# Homo sapiens DDX47, Probable ATP-dependent RNA helicase DDX47 (entries 1 to 278 of 835)

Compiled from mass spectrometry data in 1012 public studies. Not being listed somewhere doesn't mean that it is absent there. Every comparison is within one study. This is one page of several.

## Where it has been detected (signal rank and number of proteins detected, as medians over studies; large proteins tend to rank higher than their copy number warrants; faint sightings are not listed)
- Flp-In T-REx 293 cells — no. 310 of 8300 (1 study)
- PEO1 cells — no. 380 of 6300 (1 study)
- myotubes — no. 370 of 4800 (1 study)
- OV231 cells — no. 480 of 7200 (1 study)
- CHP-212 cells — no. 260 of 1900 (1 study)
- PSN1 cells — no. 560 of 8900 (1 study)
- KM12 cells — no. 520 of 6700 (1 study)
- H1299 cells — no. 590 of 7300 (3 studies, 430 to 3600)
- SU.86.86 cells — no. 640 of 7900 (1 study)
- T2 cells — no. 500 of 4700 (1 study)
- KYSE-270 cells — no. 670 of 8300 (1 study)
- NCI-H23 cells — no. 570 of 5400 (2 studies, 530 to 600)
- cultured breast cell line — no. 660 of 6900 (1 study)
- SNU-C5 cells (Homo sapiens with Escherichia coli) — no. 760 of 9100 (1 study)
- NT2-D1 cells — no. 550 of 4800 (1 study)
- NT2 cells — no. 630 of 6100 (2 studies, 520 to 750)
- trophectoderm-like cells — no. 750 of 8600 (1 study)
- SCC13 cells — no. 540 of 4400 (1 study)
- hESC-derived organoids — no. 710 of 7200 (1 study)
- osteosarcoma cells — no. 710 of 7100 (1 study)
- MelJuSo cells — no. 630 of 5000 (2 studies, 350 to 900)
- Expi293F cells — no. 520 of 3400 (1 study)
- SNU-C5 cells — no. 820 of 8000 (1 study)
- SK-MEL-147 cells — no. 850 of 8000 (1 study)
- iPSC-derived midbrain progenitor cells — no. 780 of 6700 (1 study)
- QBI-293 cells — no. 800 of 7000 (1 study)
- U2OS cells — no. 680 of 4800 (20 studies, middle half 590 to 1100)
- carotid atherosclerotic plaque — no. 670 of 4400 (1 study)
- EA.hy926 cells — no. 910 of 7900 (2 studies, 530 to 1300)
- RD cells — no. 910 of 7700 (2 studies, 840 to 980)
- 143B cells — no. 700 of 4500 (1 study)
- 1321N1 cells — no. 1100 of 11000 (1 study)
- 1BR3-hTERT cells — no. 920 of 7400 (1 study)
- giant cell tumor of bone cells — no. 910 of 7000 (1 study)
- MIA PaCa-2 cells — no. 780 of 5200 (12 studies, middle half 520 to 1200)
- HMC3 cells — no. 1000 of 8100 (2 studies, 760 to 1200)
- TIG-3 cells — no. 910 of 6700 (1 study)
- LUHMES cells — no. 770 of 4700 (2 studies, 710 to 830)
- Flp-In 293 cells — no. 980 of 7700 (1 study)
- A673 cells — no. 880 of 5900 (2 studies)
- SW620 cells — no. 920 of 6500 (5 studies, 670 to 1100)
- OVCAR-3 cells — no. 1100 of 8700 (2 studies, 820 to 1300)
- HEK293T cells (Homo sapiens with Severe acute respiratory syndrome coronavirus 2) — no. 830 of 5200 (1 study)
- pancreatic cancer cells — no. 910 of 6300 (3 studies, 380 to 1300)
- ERα-CALUX cells — no. 810 of 4700 (1 study)
- 1411H cells — no. 540 of 2100 (1 study)
- T-REx-293 cells — no. 1000 of 7100 (2 studies, 940 to 1100)
- BLM cells — no. 1100 of 7700 (1 study)
- HD-MB03 cells — no. 800 of 4300 (2 studies, 760 to 830)
- HCT116 cells — no. 880 of 5300 (33 studies, middle half 730 to 1100)
- OV81.2 cells — no. 1000 of 7200 (1 study)
- MDA-MB-231-LM2 cells — no. 910 of 5600 (1 study)
- LS180 cells — no. 1300 of 11000 (1 study)
- K029A cells — no. 1000 of 6600 (1 study)
- SW480 cells — no. 1000 of 6700 (8 studies, middle half 910 to 1100)
- KM12SM cells — no. 1000 of 6700 (1 study)
- JJN-3 cells — no. 1200 of 8400 (1 study)
- A549 cells (Homo sapiens with Human adenovirus C serotype 5) — no. 960 of 5600 (1 study)
- MD55A3 cells — no. 1100 of 7700 (1 study)
- HSC-6 cells — no. 740 of 3200 (1 study)
- 451Lu cells — no. 820 of 4000 (1 study)
- Patu-T cells — no. 690 of 2800 (1 study)
- MNT-1 cells — no. 1000 of 5800 (2 studies, 780 to 1200)
- 2102Ep cells — no. 750 of 3200 (1 study)
- tumor pericytes — no. 1000 of 5600 (1 study)
- N/TERT-1 keratinocytes — no. 1100 of 6900 (1 study)
- H441 cells — no. 1200 of 7600 (3 studies, 750 to 1700)
- JHOC-5 cells — no. 1100 of 6900 (2 studies, 980 to 1300)
- UM-UC-3 cells — no. 880 of 4100 (2 studies, 700 to 1100)
- pluripotent stem cells — no. 1000 of 5600 (1 study)
- HEL cells — no. 1000 of 5500 (1 study)
- RH36 cells — no. 900 of 4300 (1 study)
- HFFF-TERT fibroblasts (Homo sapiens with human cytomegalovirus) — no. 1100 of 5800 (1 study)
- T-ALL cells — no. 970 of 4800 (2 studies, 970 to 980)
- VL-17A cells — no. 1100 of 6100 (1 study)
- MEL202 R625G-DEG cells — no. 1300 of 7900 (1 study)
- bladder cancer cell lines — no. 1000 of 4900 (1 study)
- A431 cells — no. 1300 of 7900 (3 studies, 1100 to 1900)
- 293T cells (Homo sapiens with Severe acute respiratory syndrome coronavirus 2) — no. 1300 of 7600 (1 study)
- OMM2.3 cells — no. 830 of 3300 (1 study)
- EGI-1 cells — no. 1100 of 5800 (1 study)
- lymphoma cell lines — no. 1400 of 9100 (1 study)
- cultured cancer cells — no. 1300 of 8300 (1 study)
- BPH1 cells — no. 590 of 1600 (1 study)
- HMy2.C1R cells — no. 1300 of 7700 (1 study)
- SW1463 cells — no. 1400 of 8600 (1 study)
- neural stem cells — no. 1400 of 8400 (2 studies, 1300 to 1500)
- ACHN cells — no. 880 of 3400 (1 study)
- LPS141 cells — no. 1200 of 6600 (1 study)
- PLB-985 cells — no. 1200 of 5900 (1 study)
- MDA-MB-435 cells — no. 680 of 2000 (1 study)
- CHLA-266 cells — no. 790 of 2700 (1 study)
- HAP1 cells — no. 1300 of 7000 (12 studies, middle half 1100 to 1600)
- Jurkat cells — no. 1200 of 6200 (17 studies, middle half 1100 to 1700)
- A549 cells (Homo sapiens with Simian adenovirus Y25 with Severe acute respiratory syndrome coronavirus 2) — no. 1200 of 6400 (1 study)
- HEK293 cells — no. 1200 of 6000 (46 studies, middle half 910 to 1400)
- prostate cancer cells — no. 1000 of 4500 (4 studies, 580 to 1200)
- LM3 cells — no. 1100 of 5300 (1 study)
- A375 cells — no. 1200 of 5800 (13 studies, middle half 800 to 1400)
- H1792 cells — no. 830 of 2900 (1 study)
- induced pluripotent stem cells — no. 1300 of 7000 (20 studies, middle half 970 to 1500)
- KM12C cells — no. 1300 of 6800 (1 study)
- MEG-01 cells — no. 1300 of 7300 (2 studies, 1300 to 1400)
- RKO cells — no. 1100 of 5200 (9 studies, middle half 1000 to 1200)
- HEK293A cells — no. 1000 of 4400 (1 study)
- LP-1 cells — no. 1400 of 8100 (1 study)
- CD4+ T cells — no. 1100 of 5200 (4 studies, 320 to 1400)
- SK-MEL-2 cells — no. 1300 of 6600 (1 study)
- Huh7 cells (Homo sapiens with MERS coronavirus) — no. 1300 of 6900 (1 study)
- H4 cells — no. 1100 of 5100 (1 study)
- MFM223 and MDA-MB-231 cells — no. 1300 of 6900 (1 study)
- HEK293T cells — no. 1200 of 5400 (43 studies, middle half 870 to 1400)
- RD cells (Homo sapiens with Enterovirus A71) — no. 820 of 2600 (1 study)
- BT-20 cells — no. 1400 of 8100 (1 study)
- embryoid bodies — no. 1400 of 7200 (1 study)
- A549 cells (Homo sapiens with Influenza A virus) — no. 1400 of 7100 (4 studies, 1200 to 2000)
- NCI-H929 cells — no. 1500 of 8500 (1 study)
- SK-N-BE(2)-C cells — no. 1100 of 4700 (1 study)
- SNU-423 cells — no. 1300 of 6600 (1 study)
- Caco-2 cells — no. 1100 of 4900 (4 studies, 640 to 2900)
- A2780 cells — no. 1400 of 7300 (3 studies, 1100 to 1600)
- SF188 cells — no. 870 of 2800 (1 study)
- SUM159PT cells — no. 1200 of 5600 (5 studies, 650 to 1600)
- iPS cells — no. 960 of 3400 (5 studies, 760 to 1100)
- bone marrow mesenchymal stem cells — no. 1400 of 7100 (1 study)
- HEK293 Flp-In cells — no. 1500 of 8400 (1 study)
- MO3.13 cells — no. 820 of 2400 (2 studies, 650 to 1000)
- D283 Med cells — no. 1600 of 9600 (1 study)
- HepAD38 cells — no. 1100 of 4400 (1 study)
- Hep3B2.1-7 cells — no. 1400 of 6600 (1 study)
- Huh7 cells (Homo sapiens with SARS coronavirus) — no. 1400 of 6500 (1 study)
- 293T cells — no. 1200 of 5400 (2 studies)
- Panc-1 cells — no. 1300 of 6200 (6 studies, 410 to 1800)
- HL-60 cells — no. 1200 of 4600 (6 studies, 770 to 3300)
- gastric cancer cell lines — no. 1500 of 7500 (1 study)
- stem cell-derived cerebral organoids — no. 1300 of 5600 (1 study)
- DU145 cells — no. 1400 of 6200 (2 studies, 1200 to 1500)
- NCI-H1568 cells — no. 1500 of 7200 (1 study)
- ME-1 cells — no. 1300 of 5800 (1 study)
- SK-N-BE(2) cells (Homo sapiens with Human alphaherpesvirus 3) — no. 1300 of 5600 (1 study)
- NALM-6 cells — no. 1600 of 8100 (1 study)
- A375R cells — no. 1300 of 5600 (1 study)
- LM2 cells — no. 1500 of 7400 (1 study)
- SIG-M5 cells — no. 1300 of 5800 (1 study)
- SK-N-BE(2) cells — no. 1400 of 6600 (2 studies, 1100 to 1700)
- HT-1080 cells — no. 1300 of 5000 (5 studies, 770 to 1500)
- SK-MEL-28 cells — no. 1500 of 7000 (2 studies)
- HT-29 cells — no. 1500 of 7100 (6 studies, 1200 to 2200)
- OPM-2 cells — no. 1600 of 8100 (1 study)
- OE33 cells — no. 1300 of 5500 (1 study)
- GP2d cells — no. 1400 of 6200 (1 study)
- iPSC-derived cardiac cells — no. 1500 of 6800 (1 study)
- HepG2 cells — no. 1400 of 6000 (20 studies, middle half 1100 to 1600)
- T24 cells — no. 1000 of 3000 (3 studies, 730 to 1300)
- urothelial cells (Homo sapiens with BK polyomavirus) — no. 1600 of 7500 (1 study)
- iPSC-derived cardiomyocyte differentiation culture — no. 1200 of 4400 (1 study)
- HUVEC-CS cells — no. 1400 of 5900 (1 study)
- DLD-1 cells — no. 1100 of 3800 (9 studies, middle half 1100 to 1500)
- C-28/I2 cells — no. 1100 of 3800 (1 study)
- AC16 cells — no. 1500 of 6500 (2 studies, 1200 to 1800)
- A549 cells (Homo sapiens with Influenza B virus) — no. 1400 of 5300 (1 study)
- Huh7 cells — no. 1600 of 7200 (11 studies, middle half 1400 to 1700)
- lymphoblastoid cells — no. 1100 of 3600 (2 studies, 1000 to 1200)
- PNT1A cells — no. 1400 of 5300 (1 study)
- OCI-AML2 cells — no. 1400 of 5200 (2 studies, 1000 to 1700)
- SH-SY5Y cells — no. 1600 of 7300 (14 studies, middle half 1400 to 2300)
- ES-2 cells — no. 1300 of 4800 (1 study)
- PL-21 cells — no. 1400 of 5700 (1 study)
- Panc 10.05 cells — no. 1400 of 5500 (1 study)
- RS4;11 cells — no. 1500 of 5800 (1 study)
- ML-2 cells — no. 1500 of 5800 (1 study)
- NLF cells — no. 1100 of 3600 (1 study)
- induced regulatory T cells — no. 1100 of 3500 (1 study)
- urothelial tumoroids — no. 1200 of 3800 (1 study)
- urothelial cells — no. 1700 of 7500 (1 study)
- SW480 and SW620 cells — no. 1200 of 3700 (1 study)
- low-grade serous ovarian cancer cells — no. 1100 of 3400 (1 study)
- SD-1 cells — no. 1500 of 5700 (1 study)
- NCI-H660 cells — no. 1900 of 9500 (1 study)
- GAMG cells — no. 1600 of 7000 (2 studies, 1400 to 1800)
- SUIT-2.028 cells — no. 820 of 1700 (1 study)
- HaCaT cells — no. 1500 of 5800 (5 studies, 1000 to 2200)
- embryo — no. 680 of 1200 (1 study)
- 22Rv1 cells — no. 1400 of 5200 (7 studies, 1100 to 2200)
- TEX cells — no. 1600 of 6800 (1 study)
- H1944 cells — no. 1000 of 2700 (1 study)
- breast cell lines — no. 970 of 2300 (1 study)
- Huh7 cells (Homo sapiens with Severe acute respiratory syndrome coronavirus 2) — no. 1500 of 5900 (2 studies, 1500 to 1600)
- H1688 cells — no. 940 of 2200 (1 study)
- MCF10A cells — no. 1600 of 6300 (7 studies, 810 to 1900)
- OCI-Ly1 cells — no. 1800 of 7900 (1 study)
- NCI-H2030 cells — no. 1500 of 5600 (2 studies)
- HEL92.1.7 cells — no. 1500 of 5800 (1 study)
- LS1034 cells — no. 1800 of 7900 (1 study)
- A549 cells — no. 1600 of 6300 (27 studies, middle half 1400 to 1900)
- embryonic stem cells — no. 1700 of 7100 (6 studies, 780 to 2600)
- NBL-S cells — no. 1300 of 3900 (1 study)
- dermal microvascular endothelial cells — no. 1700 of 6700 (2 studies, 970 to 2400)
- acute myeloid leukemia cells — no. 1300 of 4300 (1 study)
- MOLT-4 cells — no. 1500 of 5600 (2 studies, 940 to 2100)
- HK-2 cells — no. 1400 of 4600 (2 studies, 1200 to 1600)
- UT-7 cells — no. 1600 of 5900 (1 study)
- iPSC-derived dopaminergic neurons — no. 1900 of 8800 (1 study)
- Ewing sarcoma xenograft tumors (Homo sapiens with Mus musculus) — no. 1500 of 5600 (1 study)
- Ewing sarcoma cells — no. 1800 of 7300 (1 study)
- CCRF-CEM cells — no. 1200 of 3600 (1 study)
- WM239A cells — no. 1800 of 7200 (1 study)
- MCF7 and T47D cells — no. 1800 of 7400 (1 study)
- colon organoids — no. 1800 of 7500 (1 study)
- neural progenitor cells — no. 1800 of 7300 (3 studies, 1700 to 2300)
- IGROV1 cells — no. 1500 of 5200 (1 study)
- AGS cells — no. 1500 of 5300 (3 studies, 1500 to 1800)
- SW48 cells — no. 1200 of 3400 (1 study)
- JSQ-3 cells — no. 1200 of 3300 (1 study)
- MM.1S cells — no. 1600 of 5600 (8 studies, middle half 1200 to 1900)
- C1R cells — no. 1000 of 2200 (1 study)
- colon cancer cells — no. 1600 of 6100 (1 study)
- NCI-H292 cells — no. 1600 of 6000 (1 study)
- cancer cell lines — no. 1800 of 6900 (2 studies, 800 to 2700)
- TT cells — no. 1900 of 8100 (1 study)
- activated CD4+ T cells — no. 1300 of 3400 (1 study)
- SaOS-2 cells — no. 1600 of 5400 (2 studies, 1100 to 2100)
- Caco-2 cells (Homo sapiens with Severe acute respiratory syndrome coronavirus 2) — no. 1500 of 5100 (4 studies, 1000 to 2000)
- Burkitt lymphoma tumor — no. 1500 of 4900 (1 study)
- ECRF24 cells — no. 1200 of 3300 (1 study)
- OCI-AML5 cells — no. 1600 of 5900 (1 study)
- SCaBER cells — no. 1600 of 5400 (1 study)
- HaCaT cells (Homo sapiens with Human alphaherpesvirus 1) — no. 1600 of 5800 (1 study)
- CD4+ CAR-T cells — no. 1500 of 5100 (1 study)
- HPNE cells — no. 1500 of 4900 (1 study)
- A549-ACE2 cells — no. 1600 of 5700 (3 studies, 1200 to 2100)
- HPB-ALL cells — no. 1200 of 3200 (1 study)
- imBMEP-A cells — no. 1300 of 3500 (1 study)
- OCI cells — no. 1200 of 2900 (1 study)
- intrahepatic cholangiocarcinoma cell lines — no. 1100 of 2700 (1 study)
- Caki-1 cells — no. 1200 of 2800 (2 studies, 920 to 1400)
- ovarian clear cell carcinoma cells — no. 1700 of 6100 (1 study)
- WPMY-1 cells — no. 1200 of 3100 (1 study)
- LNCaP cells — no. 1700 of 6100 (6 studies, 1300 to 2500)
- SeAx cells — no. 1300 of 3500 (1 study)
- colorectal cancer organoids — no. 1800 of 6300 (2 studies, 1200 to 2300)
- DAOY cells — no. 1700 of 5900 (2 studies, 1600 to 1900)
- OECM-1 cells — no. 1800 of 6700 (1 study)
- Kasumi-1 cells — no. 1600 of 5200 (2 studies, 1300 to 1900)
- U-87 MG cells — no. 1900 of 7400 (3 studies, 1000 to 2300)
- IMR-32 cells — no. 1300 of 3200 (1 study)
- P12-ICHIKAWA cells — no. 1300 of 3300 (1 study)
- MOLT-16 cells — no. 1300 of 3400 (1 study)
- B-ALL cells — no. 970 of 1800 (1 study)
- Merkel cell carcinoma xenograft tumor (Homo sapiens with Mus musculus) — no. 2400 of 11000 (1 study)
- K562 cells — no. 1800 of 6000 (22 studies, middle half 1300 to 2100)
- Huh7 xenograft tumor (Homo sapiens with Mus musculus) — no. 1500 of 4400 (1 study)
- patient-derived tumoroids — no. 1900 of 6600 (1 study)
- SET-2 cells — no. 1800 of 5900 (1 study)
- CuFi-5 cells — no. 1400 of 3700 (1 study)
- JeKo-1 cells — no. 1700 of 5500 (1 study)
- EOL-1 cells — no. 1800 of 5900 (1 study)
- H460 cells — no. 1600 of 4800 (2 studies, 1200 to 2000)
- HUVEC — no. 1800 of 6300 (6 studies, 1100 to 2800)
- NCH82 cells — no. 1200 of 2600 (1 study)
- Ramos cells — no. 1700 of 5500 (4 studies, 1600 to 3000)
- iPSC-derived neurons — no. 2000 of 7500 (4 studies, 1000 to 3800)
- fibroblasts (Homo sapiens with human cytomegalovirus) — no. 1900 of 6600 (1 study)
- BE(2)-C cells — no. 1700 of 5400 (2 studies, 1200 to 2200)
- ChiPS4 cells — no. 1500 of 3900 (1 study)
- COR-L24 cells — no. 2200 of 8500 (1 study)
- skin tumor — no. 1900 of 6500 (1 study)
- LN-18 cells — no. 1100 of 2300 (1 study)
- HBEC3-KT cells — no. 1600 of 4600 (1 study)
- KG-1 cells — no. 1800 of 6000 (1 study)
- NIH:OVCAR-3 cells — no. 1700 of 4900 (1 study)
- SCC-25 cells — no. 1300 of 3300 (1 study)
- BEAS-2B cells — no. 1700 of 5200 (2 studies)
- MRC-5 cells (Homo sapiens with Simian adenovirus Y25 with Severe acute respiratory syndrome coronavirus 2) — no. 1800 of 5900 (1 study)
- T cells — no. 1600 of 4400 (5 studies, 1000 to 3100)
- PEER cells — no. 1400 of 3400 (1 study)
- ACH-3P cells — no. 1200 of 2600 (1 study)
- HPAC cells — no. 1600 of 4300 (2 studies, 1500 to 1600)